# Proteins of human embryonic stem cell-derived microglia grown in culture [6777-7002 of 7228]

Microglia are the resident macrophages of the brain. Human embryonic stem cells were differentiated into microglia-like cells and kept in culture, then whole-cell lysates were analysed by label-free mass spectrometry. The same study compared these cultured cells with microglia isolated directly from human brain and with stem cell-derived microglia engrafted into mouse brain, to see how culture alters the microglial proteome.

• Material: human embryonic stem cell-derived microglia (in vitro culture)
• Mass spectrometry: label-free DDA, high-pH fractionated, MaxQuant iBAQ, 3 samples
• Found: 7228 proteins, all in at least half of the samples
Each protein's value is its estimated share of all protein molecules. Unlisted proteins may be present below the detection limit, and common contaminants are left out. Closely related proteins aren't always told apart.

| rank | gene name | protein | share (ppm) | seen in |
| --- | --- | --- | --- | --- |
| 6777 | ANK1 | Ankyrin-1 | 0.48 | 2/3 |
| 6778 | FGFRL1 | Fibroblast growth factor receptor-like 1 | 0.48 | 2/3 |
| 6779 | ZNF318 | Zinc finger protein 318 | 0.48 | 2/3 |
| 6780 | SPEN | Msx2-interacting protein | 0.47 | 3/3 |
| 6781 | SNRK | SNF-related serine/threonine-protein kinase | 0.47 | 3/3 |
| 6782 | C6orf89 | Bombesin receptor-activated protein C6orf89 | 0.47 | 2/3 |
| 6783 | MTUS1 | Microtubule-associated tumor suppressor 1 | 0.47 | 3/3 |
| 6784 | GLCCI1 | Glucocorticoid-induced transcript 1 protein | 0.47 | 2/3 |
| 6785 | KANK2 | KN motif and ankyrin repeat domain-containing protein 2 | 0.46 | 3/3 |
| 6786 | NFATC1 | Nuclear factor of activated T-cells, cytoplasmic 1 | 0.46 | 2/3 |
| 6787 | PRKACB | cAMP-dependent protein kinase catalytic subunit beta | 0.46 | 2/3 |
| 6788 | CNST | Consortin | 0.46 | 3/3 |
| 6789 | CEP250 | Centrosome-associated protein CEP250 | 0.46 | 3/3 |
| 6790 | STEAP3 | Metalloreductase STEAP3 | 0.46 | 2/3 |
| 6791 | MGAT4B | Alpha-1,3-mannosyl-glycoprotein 4-beta-N-acetylglucosaminyltransferase B | 0.46 | 3/3 |
| 6792 | SMC6 | Structural maintenance of chromosomes protein 6 | 0.46 | 3/3 |
| 6793 | MAP3K20 | Mitogen-activated protein kinase kinase kinase 20 | 0.46 | 2/3 |
| 6794 | EZH2 | Histone-lysine N-methyltransferase EZH2 | 0.46 | 3/3 |
| 6795 | CUSTOS | Protein CUSTOS | 0.45 | 2/3 |
| 6796 | RNF34 | E3 ubiquitin-protein ligase RNF34 | 0.45 | 2/3 |
| 6797 | EHMT2 | Histone-lysine N-methyltransferase EHMT2 | 0.45 | 3/3 |
| 6798 | CLMN | Calmin | 0.45 | 2/3 |
| 6799 | TLN2 | Talin-2 | 0.45 | 3/3 |
| 6800 | NUSAP1 | Nucleolar and spindle-associated protein 1 | 0.45 | 2/3 |
| 6801 | HERC1 | Probable E3 ubiquitin-protein ligase HERC1 | 0.45 | 3/3 |
| 6802 | PEAK3 | Protein PEAK3 | 0.45 | 3/3 |
| 6803 | GBA2 | Non-lysosomal glucosylceramidase | 0.45 | 3/3 |
| 6804 | SIMC1 | SUMO-interacting motif-containing protein 1 | 0.45 | 3/3 |
| 6805 | MDN1 | Midasin | 0.45 | 3/3 |
| 6806 | TCF12 | Transcription factor 12 | 0.45 | 2/3 |
| 6807 | SCAP | Sterol regulatory element-binding protein cleavage-activating protein | 0.45 | 2/3 |
| 6808 | CTIF | CBP80/20-dependent translation initiation factor | 0.45 | 2/3 |
| 6809 | SPHK2 | Sphingosine kinase 2 | 0.44 | 3/3 |
| 6810 | HELZ2 | 3'-5' exoribonuclease HELZ2 | 0.44 | 2/3 |
| 6811 | PROS1 | Vitamin K-dependent protein S | 0.44 | 3/3 |
| 6812 | EHD3 | EH domain-containing protein 3 | 0.44 | 2/3 |
| 6813 | CEP85 | Centrosomal protein of 85 kDa | 0.44 | 3/3 |
| 6814 | GANC | Neutral alpha-glucosidase C | 0.44 | 3/3 |
| 6815 | TNFAIP3 | Tumor necrosis factor alpha-induced protein 3 | 0.44 | 3/3 |
| 6816 | MED1 | Mediator of RNA polymerase II transcription subunit 1 | 0.44 | 3/3 |
| 6817 | KNTC1 | Kinetochore-associated protein 1 | 0.44 | 3/3 |
| 6818 | ADCK2 | Uncharacterized aarF domain-containing protein kinase 2 | 0.44 | 3/3 |
| 6819 | EPC1 | Enhancer of polycomb homolog 1 | 0.44 | 3/3 |
| 6820 | PNPLA7 | Patatin-like phospholipase domain-containing protein 7 | 0.43 | 2/3 |
| 6821 | TRIM8 | E3 ubiquitin-protein ligase TRIM8 | 0.43 | 2/3 |
| 6822 | CTTNBP2 | Cortactin-binding protein 2 | 0.43 | 2/3 |
| 6823 | SMC5 | Structural maintenance of chromosomes protein 5 | 0.43 | 3/3 |
| 6824 | USP22 | Ubiquitin carboxyl-terminal hydrolase 22 | 0.43 | 3/3 |
| 6825 | ZDHHC6 | Palmitoyltransferase ZDHHC6 | 0.43 | 2/3 |
| 6826 | MED12 | Mediator of RNA polymerase II transcription subunit 12 | 0.43 | 3/3 |
| 6827 | P0DOX2 | Immunoglobulin alpha-2 heavy chain | 0.43 | 2/3 |
| 6828 | OGFOD1 | Prolyl 3-hydroxylase OGFOD1 | 0.43 | 3/3 |
| 6829 | CSNK1G2 | Casein kinase I isoform gamma-2 | 0.43 | 2/3 |
| 6830 | MTF2 | Metal-response element-binding transcription factor 2 | 0.43 | 2/3 |
| 6831 | BRPF1 | Peregrin | 0.43 | 3/3 |
| 6832 | PIGM | GPI alpha-1,4-mannosyltransferase I, catalytic subunit | 0.42 | 2/3 |
| 6833 | DCAF16 | DDB1- and CUL4-associated factor 16 | 0.42 | 2/3 |
| 6834 | AKAP17A | A-kinase anchor protein 17A | 0.42 | 2/3 |
| 6835 | TYW1/TYW1B | S-adenosyl-L-methionine-dependent tRNA 4-demethylwyosine synthase TYW1 | 0.42 | 2/3 |
| 6836 | SETMAR | Histone-lysine N-methyltransferase SETMAR | 0.42 | 2/3 |
| 6837 | TMEM39B | Transmembrane protein 39B | 0.42 | 2/3 |
| 6838 | ATG2A | Autophagy-related protein 2 homolog A | 0.42 | 3/3 |
| 6839 | RPS6KC1 | Ribosomal protein S6 kinase delta-1 | 0.42 | 3/3 |
| 6840 | IFT74 | Intraflagellar transport protein 74 homolog | 0.42 | 3/3 |
| 6841 | SBF2 | Myotubularin-related protein 13 | 0.42 | 3/3 |
| 6842 | GPR65 | G-protein coupled receptor 65 | 0.42 | 2/3 |
| 6843 | GPX3 | Glutathione peroxidase 3 | 0.41 | 2/3 |
| 6844 | MAML2 | Mastermind-like protein 2 | 0.41 | 3/3 |
| 6845 | FHIP1B | FHF complex subunit HOOK-interacting protein 1B | 0.41 | 2/3 |
| 6846 | CCND1 | G1/S-specific cyclin-D1 | 0.41 | 2/3 |
| 6847 | ATP2B2 | Plasma membrane calcium-transporting ATPase 2 | 0.41 | 2/3 |
| 6848 | TAF6 | Transcription initiation factor TFIID subunit 6 | 0.41 | 2/3 |
| 6849 | TLR6 | Toll-like receptor 6 | 0.41 | 2/3 |
| 6850 | DENND5A | DENN domain-containing protein 5A | 0.41 | 3/3 |
| 6851 | CSGALNACT1 | Chondroitin sulfate N-acetylgalactosaminyltransferase 1 | 0.41 | 2/3 |
| 6852 | ADAM23 | Disintegrin and metalloproteinase domain-containing protein 23 | 0.41 | 2/3 |
| 6853 | ZNF362 | Zinc finger protein 362 | 0.41 | 2/3 |
| 6854 | VPS13D | Intermembrane lipid transfer protein VPS13D | 0.41 | 3/3 |
| 6855 | GAS2L1 | GAS2-like protein 1 | 0.41 | 3/3 |
| 6856 | EMSY | BRCA2-interacting transcriptional repressor EMSY | 0.41 | 2/3 |
| 6857 | SIRT1 | NAD-dependent protein deacetylase sirtuin-1 | 0.4 | 3/3 |
| 6858 | PPP4R3B | Serine/threonine-protein phosphatase 4 regulatory subunit 3B | 0.4 | 2/3 |
| 6859 | UBXN2A | UBX domain-containing protein 2A | 0.4 | 2/3 |
| 6860 | MKRN1 | E3 ubiquitin-protein ligase makorin-1 | 0.4 | 2/3 |
| 6861 | CDC42BPA | Serine/threonine-protein kinase MRCK alpha | 0.4 | 2/3 |
| 6862 | ARNT | Aryl hydrocarbon receptor nuclear translocator | 0.4 | 3/3 |
| 6863 | KMT2A | Histone-lysine N-methyltransferase 2A | 0.4 | 3/3 |
| 6864 | C4A/C4B | Complement C4-A | 0.4 | 3/3 |
| 6865 | GPATCH11 | G patch domain-containing protein 11 | 0.4 | 2/3 |
| 6866 | ATG14 | Beclin 1-associated autophagy-related key regulator | 0.4 | 2/3 |
| 6867 | METTL5 | rRNA N(6)-adenosine-methyltransferase METTL5 | 0.4 | 2/3 |
| 6868 | CCNC | Cyclin-C | 0.4 | 2/3 |
| 6869 | GCAT | 2-amino-3-ketobutyrate coenzyme A ligase, mitochondrial | 0.39 | 2/3 |
| 6870 | MAPDA | N6-Methyl-AMP deaminase | 0.39 | 2/3 |
| 6871 | AGRN | Agrin | 0.39 | 3/3 |
| 6872 | NFAT5 | Nuclear factor of activated T-cells 5 | 0.39 | 3/3 |
| 6873 | PHC2 | Polyhomeotic-like protein 2 | 0.39 | 2/3 |
| 6874 | TRMT61B | tRNA (adenine(58)-N(1))-methyltransferase, mitochondrial | 0.39 | 2/3 |
| 6875 | ADAM15 | Disintegrin and metalloproteinase domain-containing protein 15 | 0.39 | 2/3 |
| 6876 | GLE1 | mRNA export factor GLE1 | 0.39 | 2/3 |
| 6877 | FBXW2 | F-box/WD repeat-containing protein 2 | 0.39 | 2/3 |
| 6878 | E2F3 | Transcription factor E2F3 | 0.39 | 2/3 |
| 6879 | HIRA | Protein HIRA | 0.39 | 3/3 |
| 6880 | POMGNT2 | Protein O-linked-mannose beta-1,4-N-acetylglucosaminyltransferase 2 | 0.39 | 3/3 |
| 6881 | EEF1AKMT4-ECE2/EEF1AKMT4 | EEF1AKMT4-ECE2 readthrough transcript protein | 0.39 | 3/3 |
| 6882 | ZMYM4 | Zinc finger MYM-type protein 4 | 0.38 | 2/3 |
| 6883 | MLPH | Melanophilin | 0.38 | 3/3 |
| 6884 | KDM3A | Lysine-specific demethylase 3A | 0.38 | 3/3 |
| 6885 | POLR1B | DNA-directed RNA polymerase I subunit RPA2 | 0.38 | 3/3 |
| 6886 | GPBP1L1 | Vasculin-like protein 1 | 0.38 | 3/3 |
| 6887 | USP16 | Ubiquitin carboxyl-terminal hydrolase 16 | 0.38 | 3/3 |
| 6888 | ZC3H12D | Probable ribonuclease ZC3H12D | 0.38 | 3/3 |
| 6889 | LGALS12 | Galectin-12 | 0.38 | 2/3 |
| 6890 | ASXL2 | Putative Polycomb group protein ASXL2 | 0.38 | 3/3 |
| 6891 | FBXO4 | F-box only protein 4 | 0.38 | 2/3 |
| 6892 | TMEM131 | Transmembrane protein 131 | 0.37 | 3/3 |
| 6893 | PRR12 | Proline-rich protein 12 | 0.37 | 3/3 |
| 6894 | ZNHIT6 | Box C/D snoRNA protein 1 | 0.37 | 2/3 |
| 6895 | MORC2 | ATPase MORC2 | 0.37 | 3/3 |
| 6896 | GRAMD2B | GRAM domain-containing protein 2B | 0.37 | 2/3 |
| 6897 | ZFHX3 | Zinc finger homeobox protein 3 | 0.37 | 2/3 |
| 6898 | ENPP2 | Autotaxin | 0.37 | 2/3 |
| 6899 | NOCT | Nocturnin | 0.37 | 2/3 |
| 6900 | TAF1 | Transcription initiation factor TFIID subunit 1 | 0.37 | 2/3 |
| 6901 | RUBCN | Run domain Beclin-1-interacting and cysteine-rich domain-containing protein | 0.37 | 3/3 |
| 6902 | CSGALNACT2 | Chondroitin sulfate N-acetylgalactosaminyltransferase 2 | 0.36 | 2/3 |
| 6903 | KIF11 | Kinesin-like protein KIF11 | 0.36 | 2/3 |
| 6904 | MEX3C/MEX3B | RNA-binding E3 ubiquitin-protein ligase MEX3C | 0.36 | 2/3 |
| 6905 | USP6NL | USP6 N-terminal-like protein | 0.36 | 3/3 |
| 6906 | MON1A | Vacuolar fusion protein MON1 homolog A | 0.36 | 3/3 |
| 6907 | ZMYM2 | Zinc finger MYM-type protein 2 | 0.36 | 3/3 |
| 6908 | DAXX | Death domain-associated protein 6 | 0.36 | 2/3 |
| 6909 | ARID4A | AT-rich interactive domain-containing protein 4A | 0.36 | 2/3 |
| 6910 | CDAN1 | Codanin-1 | 0.36 | 3/3 |
| 6911 | ALPK1 | Alpha-protein kinase 1 | 0.35 | 3/3 |
| 6912 | BICD1 | Protein bicaudal D homolog 1 | 0.35 | 3/3 |
| 6913 | CHSY1 | Chondroitin sulfate synthase 1 | 0.35 | 2/3 |
| 6914 | RCOR3 | REST corepressor 3 | 0.35 | 3/3 |
| 6915 | LOXL3 | Lysyl oxidase homolog 3 | 0.35 | 2/3 |
| 6916 | NEDD9 | Enhancer of filamentation 1 | 0.35 | 2/3 |
| 6917 | PHF8 | Histone lysine demethylase PHF8 | 0.35 | 3/3 |
| 6918 | BCR | Breakpoint cluster region protein | 0.35 | 3/3 |
| 6919 | ING3 | Inhibitor of growth protein 3 | 0.35 | 2/3 |
| 6920 | SGMS1 | Phosphatidylcholine:ceramide cholinephosphotransferase 1 | 0.35 | 2/3 |
| 6921 | TARBP1 | tRNA (guanosine(18)-2'-O)-methyltransferase TARBP1 | 0.35 | 3/3 |
| 6922 | NSD3 | Histone-lysine N-methyltransferase NSD3 | 0.35 | 2/3 |
| 6923 | ZBTB1 | Zinc finger and BTB domain-containing protein 1 | 0.35 | 2/3 |
| 6924 | MICAL3 | [F-actin]-monooxygenase MICAL3 | 0.35 | 3/3 |
| 6925 | KIFAP3 | Kinesin-associated protein 3 | 0.35 | 2/3 |
| 6926 | INPP5B | Type II inositol 1,4,5-trisphosphate 5-phosphatase | 0.35 | 2/3 |
| 6927 | LIAS | Lipoyl synthase, mitochondrial | 0.35 | 2/3 |
| 6928 | SAAL1 | Protein SAAL1 | 0.35 | 2/3 |
| 6929 | HPS4 | BLOC-3 complex member HPS4 | 0.34 | 2/3 |
| 6930 | DHX40 | Probable ATP-dependent RNA helicase DHX40 | 0.34 | 3/3 |
| 6931 | MDC1 | Mediator of DNA damage checkpoint protein 1 | 0.34 | 3/3 |
| 6932 | BRMS1L | Breast cancer metastasis-suppressor 1-like protein | 0.34 | 2/3 |
| 6933 | ASAP2 | Arf-GAP with SH3 domain, ANK repeat and PH domain-containing protein 2 | 0.34 | 3/3 |
| 6934 | WRAP73 | WD repeat-containing protein WRAP73 | 0.34 | 2/3 |
| 6935 | CPEB3 | Cytoplasmic polyadenylation element-binding protein 3 | 0.34 | 3/3 |
| 6936 | FNIP1 | Folliculin-interacting protein 1 | 0.34 | 3/3 |
| 6937 | HAUS5 | HAUS augmin-like complex subunit 5 | 0.34 | 2/3 |
| 6938 | SRCAP | Helicase SRCAP | 0.34 | 3/3 |
| 6939 | B4GALT3 | Beta-1,4-galactosyltransferase 3 | 0.34 | 2/3 |
| 6940 | TFPT | TCF3 fusion partner | 0.34 | 2/3 |
| 6941 | NUS1 | Dehydrodolichyl diphosphate synthase complex subunit NUS1 | 0.34 | 2/3 |
| 6942 | MYH11 | Myosin-11 | 0.33 | 2/3 |
| 6943 | TMEM181 | Transmembrane protein 181 | 0.33 | 2/3 |
| 6944 | TATDN2 | 3'-5' RNA nuclease TATDN2 | 0.33 | 2/3 |
| 6945 | DAG1 | Dystroglycan 1 | 0.33 | 2/3 |
| 6946 | PEX26 | Peroxisome assembly protein 26 | 0.33 | 2/3 |
| 6947 | DGKH | Diacylglycerol kinase eta | 0.33 | 2/3 |
| 6948 | DCAF6 | DDB1- and CUL4-associated factor 6 | 0.33 | 3/3 |
| 6949 | BRD7 | Bromodomain-containing protein 7 | 0.33 | 2/3 |
| 6950 | WWOX | WW domain-containing oxidoreductase | 0.33 | 3/3 |
| 6951 | NBEAL1 | Neurobeachin-like protein 1 | 0.33 | 3/3 |
| 6952 | C18orf21 | UPF0711 protein C18orf21 | 0.33 | 2/3 |
| 6953 | SH3RF1 | E3 ubiquitin-protein ligase SH3RF1 | 0.33 | 2/3 |
| 6954 | SMYD4 | Protein-lysine N-methyltransferase SMYD4 | 0.33 | 3/3 |
| 6955 | DUS1L | tRNA-dihydrouridine(16/17) synthase [NAD(P)(+)]-like | 0.32 | 2/3 |
| 6956 | MCF2L | Guanine nucleotide exchange factor DBS | 0.32 | 2/3 |
| 6957 | DHX35 | Probable ATP-dependent RNA helicase DHX35 | 0.32 | 2/3 |
| 6958 | PKP1 | Plakophilin-1 | 0.32 | 3/3 |
| 6959 | MCRS1 | Microspherule protein 1 | 0.32 | 3/3 |
| 6960 | SIN3B | Paired amphipathic helix protein Sin3b | 0.32 | 2/3 |
| 6961 | L3MBTL2 | Lethal(3)malignant brain tumor-like protein 2 | 0.32 | 2/3 |
| 6962 | CUL7 | Cullin-7 | 0.32 | 2/3 |
| 6963 | LY75 | Lymphocyte antigen 75 | 0.32 | 2/3 |
| 6964 | BRD1 | Bromodomain-containing protein 1 | 0.32 | 2/3 |
| 6965 | MYH8 | Myosin-8 | 0.32 | 2/3 |
| 6966 | SESTD1 | SEC14 domain and spectrin repeat-containing protein 1 | 0.32 | 3/3 |
| 6967 | POLE | DNA polymerase epsilon catalytic subunit A | 0.32 | 2/3 |
| 6968 | ZC3H10 | Zinc finger CCCH domain-containing protein 10 | 0.32 | 3/3 |
| 6969 | NIPA2 | Magnesium transporter NIPA2 | 0.32 | 2/3 |
| 6970 | ARHGAP21 | Rho GTPase-activating protein 21 | 0.32 | 3/3 |
| 6971 | TJP2 | Tight junction protein 2 | 0.31 | 2/3 |
| 6972 | DNAAF2 | Protein kintoun | 0.31 | 2/3 |
| 6973 | LARP1B | La-related protein 1B | 0.31 | 3/3 |
| 6974 | DPH1 | 2-(3-amino-3-carboxypropyl)histidine synthase subunit 1 | 0.31 | 3/3 |
| 6975 | OLFML2B | Olfactomedin-like protein 2B | 0.31 | 2/3 |
| 6976 | CAMKK2 | Calcium/calmodulin-dependent protein kinase kinase 2 | 0.31 | 3/3 |
| 6977 | AURKB | Aurora kinase B | 0.31 | 2/3 |
| 6978 | SESN3 | Sestrin-3 | 0.31 | 2/3 |
| 6979 | LPIN1 | Phosphatidate phosphatase LPIN1 | 0.31 | 3/3 |
| 6980 | TCAIM | T-cell activation inhibitor, mitochondrial | 0.31 | 2/3 |
| 6981 | TMCC1 | Transmembrane and coiled-coil domains protein 1 | 0.31 | 2/3 |
| 6982 | PMF1 | Polyamine-modulated factor 1 | 0.31 | 2/3 |
| 6983 | RNPC3 | RNA-binding region-containing protein 3 | 0.31 | 2/3 |
| 6984 | SH2B1 | SH2B adapter protein 1 | 0.31 | 2/3 |
| 6985 | PAPOLG | Poly(A) polymerase gamma | 0.31 | 2/3 |
| 6986 | ZKSCAN1 | Zinc finger protein with KRAB and SCAN domains 1 | 0.3 | 3/3 |
| 6987 | CCDC8 | Coiled-coil domain-containing protein 8 | 0.3 | 2/3 |
| 6988 | SH2B3 | SH2B adapter protein 3 | 0.3 | 3/3 |
| 6989 | MOB3C | MOB kinase activator 3C | 0.3 | 2/3 |
| 6990 | NRDE2 | Nuclear exosome regulator NRDE2 | 0.3 | 3/3 |
| 6991 | SMARCA1 | SWI/SNF-related matrix-associated actin-dependent regulator of chromatin subfamily A member 1 | 0.3 | 3/3 |
| 6992 | YAP1 | Transcriptional coactivator YAP1 | 0.3 | 2/3 |
| 6993 | PDE3A | cGMP-inhibited 3',5'-cyclic phosphodiesterase 3A | 0.3 | 2/3 |
| 6994 | ATAD2 | ATPase family AAA domain-containing protein 2 | 0.3 | 2/3 |
| 6995 | NPHP3 | Nephrocystin-3 | 0.3 | 3/3 |
| 6996 | MIGA2 | Mitoguardin 2 | 0.3 | 2/3 |
| 6997 | CBX6 | Chromobox protein homolog 6 | 0.3 | 3/3 |
| 6998 | KIF21B | Kinesin-like protein KIF21B | 0.3 | 2/3 |
| 6999 | KSR1 | Kinase suppressor of Ras 1 | 0.3 | 2/3 |
| 7000 | ALPK3 | Alpha-protein kinase 3 | 0.29 | 2/3 |
| 7001 | TPCN2 | Two pore channel protein 2 | 0.29 | 2/3 |
| 7002 | SSH2 | Protein phosphatase Slingshot homolog 2 | 0.29 | 2/3 |